# Dmel\CG14445, Uncharacterized protein, isoform C in Drosophila melanogaster [X2JAM0]

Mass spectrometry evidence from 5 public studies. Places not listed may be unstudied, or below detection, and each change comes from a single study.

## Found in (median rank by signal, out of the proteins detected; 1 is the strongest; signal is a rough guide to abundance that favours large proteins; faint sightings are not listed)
* whole body [no. 1500 of 4300 (2 studies, 1200 to 1800)]
* larva [no. 1800 of 5100 (2 studies)]
* prepupa [no. 2200 of 6900 (1 study)]

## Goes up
* whole third instar Drosophila melanogaster larvae | POLγ exonuclease-deficient mtDNA mutator vs tamas wild-type control | 1.6x (n=4)

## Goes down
* indirect flight muscles of adult Drosophila melanogaster | salm knockdown vs wild type | 2.4x (n=2)

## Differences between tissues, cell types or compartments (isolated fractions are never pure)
* Drosophila melanogaster | jump muscle vs flight muscle | 2x lower (n=2)